## NAD kinase 2 (nadK2) in Streptomyces coelicolor

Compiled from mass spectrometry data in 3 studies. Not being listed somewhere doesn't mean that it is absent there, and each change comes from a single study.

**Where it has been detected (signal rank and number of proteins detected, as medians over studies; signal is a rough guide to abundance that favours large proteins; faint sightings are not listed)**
- cultured cells | rank 1100 of 1900 (3 studies, 730 to 1200)

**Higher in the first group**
- Streptomyces coelicolor colonies grown on SFM agar | strain 2H1A vs wild type | 1.9-fold (n=3)

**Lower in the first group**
- mycelium of Streptomyces coelicolor M1152 from batch fermentations | 65 h vs 33 h after inoculation (after vs before phosphate depletion) | 2.1-fold (n=3)